## Biotin biosynthesis protein BioH (bioH) in Pseudomonas putida

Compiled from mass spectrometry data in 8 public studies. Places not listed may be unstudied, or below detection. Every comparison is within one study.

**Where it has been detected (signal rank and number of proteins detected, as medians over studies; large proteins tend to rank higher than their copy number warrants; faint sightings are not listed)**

- cultured cells	no. 1400 of 2300 (4 studies, 1200 to 1600)

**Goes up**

- CRISPRi PP_0368+PP_0751+PP_0812 vs control strain — Pseudomonas putida KT2440 CRISPRi strains engineered for isoprenol production — 4.9x (n=3)
- CRISPRi PP_0368+PP_0751+PP_4189 vs control strain — Pseudomonas putida KT2440 CRISPRi strains engineered for isoprenol production — 3.4x (n=3)
- CRISPRi PP_0812+PP_0813+PP_0814 vs control strain — Pseudomonas putida KT2440 CRISPRi strains engineered for isoprenol production — 4.1x (n=3)

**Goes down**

- 2-aminoethylphosphonate as sole phosphorus source vs low phosphate — membrane-enriched fraction of cultured Pseudomonas putida BIRD-1 ΔaepXVW mutant cells — 13x (n=3)
- evolved strain LSM1 vs parental strain JE3692, both in glucose minimal medium — cells of engineered Pseudomonas putida KT2440 strains — 4.2x (n=4)
- 48 h vs 8 h in deepwell plates — Pseudomonas putida KT2440 engineered strain 2595 — 1.8x (n=3)
- 50 uM PQQ vs DMSO, start-phase culture — Pseudomonas putida KT2440 cells — 2x (n=4)